**Proteins in human tear fluid collected on Schirmer strips (1 to 396 of 2376)**

Tear fluid was collected from healthy adults and adults with allergic conditions by placing Schirmer filter-paper strips at the eye margin, then digested and measured by data-independent mass spectrometry. Tears are mostly secreted by the lacrimal gland, with contributions from the conjunctiva, accessory glands and plasma. The strips also pick up cells shed from the ocular surface. The healthy and allergic samples are combined here.

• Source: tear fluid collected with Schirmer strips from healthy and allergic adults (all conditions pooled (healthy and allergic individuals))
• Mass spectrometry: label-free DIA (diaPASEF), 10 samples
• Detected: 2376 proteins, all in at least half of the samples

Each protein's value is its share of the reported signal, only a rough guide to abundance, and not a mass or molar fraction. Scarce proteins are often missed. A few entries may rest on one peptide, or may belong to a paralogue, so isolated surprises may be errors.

Lactotransferrin (LTF): 3.7%; Secretoglobin family 1D member 1 (SCGB1D1): 3%; Lysozyme C (LYZ): 2.7%; Prolactin-inducible protein (PIP): 2.7%; Zinc-alpha-2-glycoprotein (AZGP1): 2.6%; Immunoglobulin heavy constant alpha 1 (IGHA1): 2.2%; Cystatin-S (CST4): 2.2%; Immunoglobulin heavy constant alpha 2 (IGHA2): 2.1%; Lipocalin-1 (LCN1): 2%; Mammaglobin-B (SCGB2A1): 2%; Polymeric immunoglobulin receptor (PIGR): 1.8%; Immunoglobulin J chain (JCHAIN): 1.8%; Albumin (ALB): 1.8%; Scavenger receptor cysteine-rich domain-containing protein DMBT1 (DMBT1): 1.7%; Extracellular glycoprotein lacritin (LACRT): 1.6%; Protein S100-A8 (S100A8): 1.6%; Immunoglobulin kappa constant (IGKC): 1.6%; Opiorphin prepropeptide (OPRPN): 1.4%; Immunoglobulin lambda-like polypeptide 5 (IGLL5): 1.3%; Beta-2-microglobulin (B2M): 1.3%; Cystatin-SN (CST1): 1.1%; Immunoglobulin lambda constant 3 (IGLC3): 1%; Protein S100-A9 (S100A9): 0.81%; Pancreatic adenocarcinoma up-regulated factor (ZG16B): 0.8%; Haptoglobin (HP): 0.76%; Clusterin (CLU): 0.73%; Protein S100-A4 (S100A4): 0.72%; Immunoglobulin heavy constant gamma 1 (IGHG1): 0.69%; Immunoglobulin kappa variable 3D-11 (IGKV3D-11): 0.69%; Immunoglobulin kappa variable 4-1 (IGKV4-1): 0.68%.
Transcobalamin-1 (TCN1): 0.67%; Actin, cytoplasmic 2 (ACTG1): 0.65%; Annexin A1 (ANXA1): 0.65%; Lactoperoxidase (LPO): 0.63%; Immunoglobulin heavy variable 3-9 (IGHV3-9): 0.6%; Cystatin-C (CST3): 0.58%; Alpha-enolase (ENO1): 0.56%; Probable non-functional immunoglobulin kappa variable 3-7 (IGKV3-7): 0.53%; Alpha-1-antitrypsin (SERPINA1): 0.53%; Immunoglobulin kappa variable 3-20 (IGKV3-20): 0.5%; Serotransferrin (TF): 0.5%; Glyceraldehyde-3-phosphate dehydrogenase (GAPDH): 0.46%; Complement C3 (C3): 0.45%; Immunoglobulin heavy constant gamma 2 (IGHG2): 0.45%; Galectin-3-binding protein (LGALS3BP): 0.44%; Glutathione S-transferase P (GSTP1): 0.41%; Heat shock protein beta-1 (HSPB1): 0.4%; Immunoglobulin lambda variable 1-47 (IGLV1-47): 0.39%; Peptidyl-prolyl cis-trans isomerase A (PPIA): 0.38%; Protein S100-A11 (S100A11): 0.38%; Antileukoproteinase (SLPI): 0.38%; Phospholipase A2, membrane associated (PLA2G2A): 0.37%; Peroxiredoxin-1 (PRDX1): 0.37%; Immunoglobulin heavy constant mu (IGHM): 0.37%; Keratin, type II cytoskeletal 1 (KRT1): 0.36%; Proline-rich protein 4 (PRR4): 0.36%; Leukocyte elastase inhibitor (SERPINB1): 0.35%; Neutrophil gelatinase-associated lipocalin (LCN2): 0.35%; Immunoglobulin kappa variable 2-30 (IGKV2-30): 0.34%; Gelsolin (GSN): 0.34%.
Immunoglobulin heavy variable 3-30 (IGHV3-30): 0.33%; Immunoglobulin lambda variable 3-9 (IGLV3-9): 0.33%; Immunoglobulin heavy variable 1-2 (IGHV1-2): 0.32%; Keratin, type I cytoskeletal 9 (KRT9): 0.28%; Thioredoxin (TXN): 0.28%; Galectin-3 (LGALS3): 0.28%; Heat shock cognate 71 kDa protein (HSPA8): 0.28%; Cathepsin B (CTSB): 0.28%; 14-3-3 protein zeta/delta (YWHAZ): 0.28%; Protein-glutamine gamma-glutamyltransferase 2 (TGM2): 0.27%; Annexin A2 (ANXA2): 0.26%; Alpha-1-antichymotrypsin (SERPINA3): 0.25%; Profilin-1 (PFN1): 0.25%; Ceruloplasmin (CP): 0.25%; Aldehyde dehydrogenase 1A1 (ALDH1A1): 0.24%; Nucleobindin-2 (NUCB2): 0.24%; Phospholipid transfer protein (PLTP): 0.24%; Keratin, type II cytoskeletal 5 (KRT5): 0.23%; Peroxiredoxin-6 (PRDX6): 0.23%; Probable non-functional immunoglobulin kappa variable 2D-24 (IGKV2D-24): 0.23%; Superoxide dismutase [Cu-Zn] (SOD1): 0.23%; Elongation factor 1-alpha 1 (EEF1A1): 0.23%; Triosephosphate isomerase (TPI1): 0.22%; Basement membrane-specific heparan sulfate proteoglycan core protein (HSPG2): 0.21%; Immunoglobulin kappa variable 3D-20 (IGKV3D-20): 0.2%; Cystatin-D (CST5): 0.2%; Cathepsin D (CTSD): 0.2%; Aldehyde dehydrogenase, dimeric NADP-preferring (ALDH3A1): 0.2%; Anterior gradient protein 2 homolog (AGR2): 0.19%; Protein S100-A6 (S100A6): 0.19%.
Cell division cycle 5-like protein (CDC5L): 0.19%, seen in 9 of 10; L-lactate dehydrogenase A chain (LDHA): 0.19%; Calmodulin-1 (CALM1): 0.18%; Macrophage migration inhibitory factor (MIF): 0.18%; Keratin, type I cytoskeletal 10 (KRT10): 0.17%; Immunoglobulin heavy variable 3-7 (IGHV3-7): 0.17%; Peroxiredoxin-5, mitochondrial (PRDX5): 0.17%; Alpha-2-HS-glycoprotein (AHSG): 0.17%; Pyruvate kinase PKM (PKM): 0.17%; Ezrin (EZR): 0.17%; Keratin, type II cytoskeletal 4 (KRT4): 0.16%; Prosaposin (PSAP): 0.16%; Alpha-1-acid glycoprotein 1 (ORM1): 0.16%; Hemopexin (HPX): 0.15%; Secreted frizzled-related protein 1 (SFRP1): 0.15%; Apolipoprotein A-I (APOA1): 0.15%; Immunoglobulin heavy variable 1-8 (IGHV1-8): 0.15%, seen in 7 of 10; Heat shock 70 kDa protein 1A (HSPA1A): 0.15%; Transgelin-2 (TAGLN2): 0.15%; Cystatin-B (CSTB): 0.15%; Methanethiol oxidase (SELENBP1): 0.15%; Immunoglobulin heavy variable 3-49 (IGHV3-49): 0.14%; Interleukin-1 receptor antagonist protein (IL1RN): 0.14%; Ribonuclease 4 (RNASE4): 0.14%; Cystatin-SA (CST2): 0.13%; Immunoglobulin heavy variable 4-34 (IGHV4-34): 0.13%; Chitinase-3-like protein 2 (CHI3L2): 0.13%; Immunoglobulin lambda variable 3-19 (IGLV3-19): 0.13%; Immunoglobulin heavy variable 3-15 (IGHV3-15): 0.13%; Phosphoglycerate kinase 1 (PGK1): 0.12%.
14-3-3 protein eta (YWHAH): 0.12%; Annexin A5 (ANXA5): 0.12%; Immunoglobulin heavy constant gamma 4 (IGHG4): 0.12%; Fatty acid-binding protein 5 (FABP5): 0.12%; Hemoglobin subunit beta (HBB): 0.12%; Proline-rich protein 27 (PRR27): 0.11%; Phosphatidylethanolamine-binding protein 1 (PEBP1): 0.11%; Vitamin D-binding protein (GC): 0.11%; Transthyretin (TTR): 0.11%; Keratin, type I cytoskeletal 19 (KRT19): 0.11%; Phosphoglycerate mutase 1 (PGAM1): 0.11%; Keratin, type I cytoskeletal 13 (KRT13): 0.11%; Heat shock protein HSP 90-alpha (HSP90AA1): 0.11%; Probable non-functional immunoglobulin heavy variable 3-35 (IGHV3-35): 0.11%; Immunoglobulin kappa variable 1-5 (IGKV1-5): 0.11%; Aldo-keto reductase family 1 member A1 (AKR1A1): 0.11%; 6-phosphogluconate dehydrogenase, decarboxylating (PGD): 0.11%; Submaxillary gland androgen-regulated protein 3A (SMR3A): 0.11%; All-trans-retinol dehydrogenase [NAD(+)] ADH7 (ADH7): 0.11%; Aquaporin-5 (AQP5): 0.11%; Immunoglobulin heavy variable 3-73 (IGHV3-73): 0.11%, seen in 8 of 10; Fructose-bisphosphate aldolase A (ALDOA): 0.1%; Phosphatidylethanolamine-binding protein 4 (PEBP4): 0.1%; Chloride intracellular channel protein 1 (CLIC1): 0.097%; Tubulin alpha-1A chain (TUBA1A): 0.096%; Immunoglobulin heavy variable 5-51 (IGHV5-51): 0.095%; Immunoglobulin heavy variable 3-43 (IGHV3-43): 0.092%; Retinoic acid receptor responder protein 1 (RARRES1): 0.092%; Keratin, type II cytoskeletal 2 epidermal (KRT2): 0.089%; Alpha-amylase 1B (AMY1B): 0.085%.
Probable non-functional immunoglobulin heavy variable 3-38 (IGHV3-38): 0.084%; Parkinson disease protein 7 (PARK7): 0.083%; Myosin-14 (MYH14): 0.082%; Immunoglobulin lambda variable 1-51 (IGLV1-51): 0.082%; Protein CutA (CUTA): 0.082%; Mucin-5AC (MUC5AC): 0.082%; ATP synthase F(1) complex subunit alpha, mitochondrial (ATP5F1A): 0.08%; SPARC-like protein 1 (SPARCL1): 0.079%; Alpha-actinin-4 (ACTN4): 0.078%; Immunoglobulin lambda variable 3-10 (IGLV3-10): 0.078%; Malate dehydrogenase, cytoplasmic (MDH1): 0.078%; Fructose-1,6-bisphosphatase 1 (FBP1): 0.077%; Metalloproteinase inhibitor 1 (TIMP1): 0.077%; Adenylyl cyclase-associated protein 1 (CAP1): 0.077%; Cofilin-1 (CFL1): 0.076%; Glutathione reductase, mitochondrial (GSR): 0.075%; Tubulin alpha-4A chain (TUBA4A): 0.074%; Dermcidin (DCD): 0.073%; Aldo-keto reductase family 1 member C2 (AKR1C2): 0.071%; Immunoglobulin kappa variable 1-17 (IGKV1-17): 0.069%; 14-3-3 protein epsilon (YWHAE): 0.069%; C-X-C motif chemokine 17 (CXCL17): 0.068%; Tubulin beta chain (TUBB): 0.068%; Immunoglobulin kappa variable 3D-15 (IGKV3D-15): 0.067%; Plastin-3 (PLS3): 0.067%; Glucose-6-phosphate isomerase (GPI): 0.067%; Malignant T-cell-amplified sequence 1 (MCTS1): 0.066%; Complement factor B (CFB): 0.065%; Procathepsin L (CTSL): 0.065%; Nucleobindin-1 (NUCB1): 0.065%.
Histone H4 (H4C1): 0.064%; DNA dC->dU-editing enzyme APOBEC-3A (APOBEC3A): 0.063%; Tubulin beta-4B chain (TUBB4B): 0.063%; Latexin (LXN): 0.063%; Neutrophil defensin 1 (DEFA1): 0.063%; Retinaldehyde dehydrogenase 3 (ALDH1A3): 0.062%; WD repeat-containing protein 1 (WDR1): 0.062%; Leucine-rich alpha-2-glycoprotein (LRG1): 0.062%; Glucosidase 2 subunit beta (PRKCSH): 0.062%; Adhesion G-protein coupled receptor V1 (ADGRV1): 0.061%; Calpain small subunit 1 (CAPNS1): 0.061%; Cytosolic non-specific dipeptidase (CNDP2): 0.061%; Ras-related protein Rab-14 (RAB14): 0.061%; 14-3-3 protein beta/alpha (YWHAB): 0.06%; Alpha-2-macroglobulin (A2M): 0.06%; Rho GDP-dissociation inhibitor 1 (ARHGDIA): 0.058%; Sulfhydryl oxidase 1 (QSOX1): 0.058%; Isocitrate dehydrogenase [NADP] cytoplasmic (IDH1): 0.058%; Argininosuccinate synthase (ASS1): 0.058%; Myosin light polypeptide 6 (MYL6): 0.057%; Ribonuclease inhibitor (RNH1): 0.056%; Elongation factor 2 (EEF2): 0.056%; Ubiquitin-ribosomal protein eS31 fusion protein (RPS27A): 0.055%; Plasma protease C1 inhibitor (SERPING1): 0.055%; Histone H2B type 1-K (H2BC12): 0.054%; Nucleoside diphosphate kinase B (NME2): 0.054%; WAP four-disulfide core domain protein 2 (WFDC2): 0.054%; Carbonyl reductase [NADPH] 1 (CBR1): 0.053%; Alpha-1-acid glycoprotein 2 (ORM2): 0.053%; Kininogen-1 (KNG1): 0.053%.
Calpain-1 catalytic subunit (CAPN1): 0.053%; Translationally-controlled tumor protein (TPT1): 0.053%; Progranulin (GRN): 0.052%; Rab GDP dissociation inhibitor beta (GDI2): 0.051%; Ubiquitin-like modifier-activating enzyme 1 (UBA1): 0.051%; DnaJ homolog subfamily C member 3 (DNAJC3): 0.051%; PDZ and LIM domain protein 1 (PDLIM1): 0.051%; Aldo-keto reductase family 1 member C3 (AKR1C3): 0.05%; Beta-2-glycoprotein 1 (APOH): 0.05%; Golgi membrane protein 1 (GOLM1): 0.05%; Thymidine phosphorylase (TYMP): 0.049%; Lactoylglutathione lyase (GLO1): 0.049%; Cadherin-1 (CDH1): 0.049%; Fructose-1,6-bisphosphatase isozyme 2 (FBP2): 0.049%; Glutathione peroxidase 3 (GPX3): 0.048%; Macrophage-capping protein (CAPG): 0.048%; Transitional endoplasmic reticulum ATPase (VCP): 0.048%; Calumenin (CALU): 0.047%; Immunoglobulin heavy constant gamma 3 (IGHG3): 0.046%; Sorbitol dehydrogenase (SORD): 0.046%; Antithrombin-III (SERPINC1): 0.046%; Immunoglobulin heavy variable 3-13 (IGHV3-13): 0.046%; Vitronectin (VTN): 0.045%; Alcohol dehydrogenase 1C (ADH1C): 0.045%; Angiogenin (ANG): 0.045%; Peptidyl-prolyl cis-trans isomerase B (PPIB): 0.045%; Fibrinogen beta chain (FGB): 0.044%; F-actin-capping protein subunit beta (CAPZB): 0.044%; Immunoglobulin heavy variable 1-45 (IGHV1-45): 0.044%; Histone H3-7 (H3-7): 0.044%, seen in 9 of 10.
Serine hydroxymethyltransferase, cytosolic (SHMT1): 0.044%; Serpin B5 (SERPINB5): 0.043%; Transforming protein RhoA (RHOA): 0.043%; Ly6/PLAUR domain-containing protein 2 (LYPD2): 0.043%; Immunoglobulin heavy variable 3-64D (IGHV3-64D): 0.043%; Ribonuclease T2 (RNASET2): 0.043%; Glyoxalase domain-containing protein 4 (GLOD4): 0.043%; Protein disulfide-isomerase (P4HB): 0.042%; NPC intracellular cholesterol transporter 2 (NPC2): 0.042%; Glutathione S-transferase A2 (GSTA2): 0.042%; Glutathione S-transferase omega-1 (GSTO1): 0.042%; Serine protease HTRA1 (HTRA1): 0.042%; Inorganic pyrophosphatase (PPA1): 0.041%; 14-3-3 protein sigma (SFN): 0.041%; Histone H2A type 1-B/E (H2AC4): 0.041%; S-adenosylmethionine synthase isoform type-2 (MAT2A): 0.041%; Immunoglobulin lambda variable 3-27 (IGLV3-27): 0.041%; Poly(rC)-binding protein 1 (PCBP1): 0.041%; 14-3-3 protein theta (YWHAQ): 0.04%; Flavin reductase (NADPH) (BLVRB): 0.04%; UMP-CMP kinase (CMPK1): 0.04%; Reticulocalbin-1 (RCN1): 0.039%; Endoplasmic reticulum chaperone BiP (HSPA5): 0.039%; Monocyte differentiation antigen CD14 (CD14): 0.039%; CD59 glycoprotein (CD59): 0.039%; Rho GDP-dissociation inhibitor 2 (ARHGDIB): 0.038%; Retinol-binding protein 4 (RBP4): 0.038%; Keratin, type II cytoskeletal 8 (KRT8): 0.038%; Fibrinogen gamma chain (FGG): 0.038%; Keratin, type II cytoskeletal 6A (KRT6A): 0.038%.
Prostasin (PRSS8): 0.037%; Procollagen-lysine,2-oxoglutarate 5-dioxygenase 1 (PLOD1): 0.037%; Calcyphosin (CAPS): 0.037%; 6-phosphogluconolactonase (PGLS): 0.037%; Annexin A3 (ANXA3): 0.036%; Tissue alpha-L-fucosidase (FUCA1): 0.036%; L-lactate dehydrogenase B chain (LDHB): 0.036%; Immunoglobulin lambda variable 9-49 (IGLV9-49): 0.036%, seen in 9 of 10; Immunoglobulin lambda variable 2-18 (IGLV2-18): 0.036%; Tumor necrosis factor ligand superfamily member 13 (TNFSF13): 0.036%; Alpha-1B-glycoprotein (A1BG): 0.035%; Fibrinogen alpha chain (FGA): 0.035%; Angiotensinogen (AGT): 0.035%; Protein S100-P (S100P): 0.035%; Cytosol aminopeptidase (LAP3): 0.035%; Protein disulfide-isomerase A3 (PDIA3): 0.035%; Ras-related protein Rab-1A (RAB1A): 0.035%; Heme-binding protein 2 (HEBP2): 0.035%; Neuroserpin (SERPINI1): 0.035%; ADP-ribosylation factor 3 (ARF3): 0.035%; GDP-L-fucose synthase (GFUS): 0.034%; Proteasome activator complex subunit 2 (PSME2): 0.034%; Submaxillary gland androgen-regulated protein 3B (SMR3B): 0.034%, seen in 7 of 10; Complement C4-B (C4B): 0.034%; Complement factor H (CFH): 0.034%; 14-3-3 protein gamma (YWHAG): 0.033%; Immunoglobulin kappa variable 2D-29 (IGKV2D-29): 0.033%; Apolipoprotein D (APOD): 0.033%; Protein NDRG2 (NDRG2): 0.033%; Proteasome activator complex subunit 1 (PSME1): 0.033%.
Transketolase (TKT): 0.032%; Immunoglobulin heavy variable 1-46 (IGHV1-46): 0.031%; Glycogen phosphorylase, liver form (PYGL): 0.031%; Sorting nexin-1 (SNX1): 0.031%, seen in 9 of 10; Chitinase domain-containing protein 1 (CHID1): 0.031%; Neutral alpha-glucosidase AB (GANAB): 0.031%; Keratin, type I cytoskeletal 14 (KRT14): 0.031%; Glutathione peroxidase 1 (GPX1): 0.031%; 45 kDa calcium-binding protein (SDF4): 0.031%; Cysteine-rich protein 1 (CRIP1): 0.031%; Destrin (DSTN): 0.03%; Ras-related C3 botulinum toxin substrate 1 (RAC1): 0.03%; Small ubiquitin-related modifier 3 (SUMO3): 0.03%; Immunoglobulin heavy variable 3-72 (IGHV3-72): 0.03%; Immunoglobulin kappa variable 1D-33 (IGKV1D-33): 0.03%; Hemoglobin subunit alpha (HBA1): 0.03%; Aminopeptidase B (RNPEP): 0.03%; T-complex protein 1 subunit alpha (TCP1): 0.029%; Proteasome subunit alpha type-7 (PSMA7): 0.029%; Tropomyosin alpha-4 chain (TPM4): 0.029%; Peroxiredoxin-4 (PRDX4): 0.029%; Immunoglobulin lambda-like polypeptide 1 (IGLL1): 0.029%; Actin-related protein 2 (ACTR2): 0.029%; Catechol O-methyltransferase (COMT): 0.029%; Kynureninase (KYNU): 0.028%; Annexin A11 (ANXA11): 0.028%; Immunoglobulin kappa variable 1-8 (IGKV1-8): 0.028%; Lipolysis-stimulated lipoprotein receptor (LSR): 0.028%; Platelet-activating factor acetylhydrolase IB subunit alpha2 (PAFAH1B2): 0.028%; GTP-binding nuclear protein Ran (RAN): 0.028%.
Pyridoxal kinase (PDXK): 0.028%; GSK3B-interacting protein (GSKIP): 0.028%, seen in 9 of 10; Tripeptidyl-peptidase 1 (TPP1): 0.028%; Inactive tyrosine-protein kinase 7 (PTK7): 0.028%, seen in 9 of 10; Protein AMBP (AMBP): 0.027%; Annexin A4 (ANXA4): 0.027%; D-dopachrome decarboxylase (DDT): 0.027%; Eukaryotic translation initiation factor 5A-1 (EIF5A): 0.027%; Peptidyl-prolyl cis-trans isomerase FKBP1A (FKBP1A): 0.027%; Inter-alpha-trypsin inhibitor heavy chain H2 (ITIH2): 0.026%, seen in 9 of 10; Calreticulin (CALR): 0.026%; Desmocollin-2 (DSC2): 0.026%; Tryptophan--tRNA ligase, cytoplasmic (WARS1): 0.026%; Alcohol dehydrogenase class-3 (ADH5): 0.026%; Cathepsin S (CTSS): 0.026%; Beta-hexosaminidase subunit beta (HEXB): 0.025%; Heat shock protein HSP 90-beta (HSP90AB1): 0.025%; Proteasome subunit alpha type-6 (PSMA6): 0.025%; Transaldolase (TALDO1): 0.025%; Adenine phosphoribosyltransferase (APRT): 0.025%; F-actin-capping protein subunit alpha-1 (CAPZA1): 0.025%; Protein transport protein Sec31A (SEC31A): 0.025%; Calpain-2 catalytic subunit (CAPN2): 0.025%; Peptidyl-glycine alpha-amidating monooxygenase (PAM): 0.025%; GDP-mannose 4,6 dehydratase (GMDS): 0.025%; Peroxiredoxin-2 (PRDX2): 0.025%; C-X-C motif chemokine 10 (CXCL10): 0.025%; Proteasome subunit alpha type-1 (PSMA1): 0.025%; Attractin (ATRN): 0.024%; Ubiquitin-fold modifier 1 (UFM1): 0.024%.
Endoplasmin (HSP90B1): 0.024%; Angiopoietin-related protein 1 (ANGPTL1): 0.024%; Inter-alpha-trypsin inhibitor heavy chain H4 (ITIH4): 0.024%; GMP reductase 2 (GMPR2): 0.024%; Clathrin light chain A (CLTA): 0.024%, seen in 8 of 10; Keratin, type I cytoskeletal 16 (KRT16): 0.024%; CD44 antigen (CD44): 0.024%; Dickkopf-related protein 4 (DKK4): 0.023%; Ubiquitin thioesterase OTUB1 (OTUB1): 0.023%; Dipeptidyl peptidase 1 (CTSC): 0.023%; CD9 antigen (CD9): 0.023%; Na(+)/H(+) exchange regulatory cofactor NHE-RF1 (NHERF1): 0.023%; Calcium-independent phospholipase A2-gamma (PNPLA8): 0.023%; Plasminogen (PLG): 0.023%; Fibromodulin (FMOD): 0.023%; Echinoderm microtubule-associated protein-like 2 (EML2): 0.023%; Spectrin alpha chain, non-erythrocytic 1 (SPTAN1): 0.023%; Pigment epithelium-derived factor (SERPINF1): 0.023%; F-box only protein 50 (NCCRP1): 0.022%; Puromycin-sensitive aminopeptidase (NPEPPS): 0.022%; Immunoglobulin heavy variable 1-69 (IGHV1-69): 0.022%; Alpha-2-antiplasmin (SERPINF2): 0.022%; Glutamine synthetase (GLUL): 0.022%; Calmodulin-like protein 3 (CALML3): 0.022%; Prostaglandin reductase 1 (PTGR1): 0.022%; Actin-related protein 2/3 complex subunit 3 (ARPC3): 0.022%; Heterogeneous nuclear ribonucleoproteins A2/B1 (HNRNPA2B1): 0.022%; Polypeptide N-acetylgalactosaminyltransferase 6 (GALNT6): 0.022%; Adenosine 5'-monophosphoramidase HINT1 (HINT1): 0.022%; Protein FAM3B (FAM3B): 0.022%.
Histone H1.4 (H1-4): 0.022%; Leukotriene A-4 hydrolase (LTA4H): 0.022%; SH3 domain-binding glutamic acid-rich-like protein 3 (SH3BGRL3): 0.021%; Complement C2 (C2): 0.021%; Calpastatin (CAST): 0.021%; Prothrombin (F2): 0.021%.

Lacrimal gland secretions lead the list: lactotransferrin, lysozyme, lipocalin-1, lacritin, prolactin-inducible protein and the secretoglobins, together with secretory IgA (alpha heavy chains, J chain and the polymeric immunoglobulin receptor). Plasma proteins such as albumin, haptoglobin and transferrin reach tears by leakage from conjunctival vessels. Cytoplasmic proteins such as actin, GAPDH, enolase and S100A8/A9 probably come from epithelial and immune cells picked up by the strip. Values are each protein's share of the total measured intensity, not absolute amounts.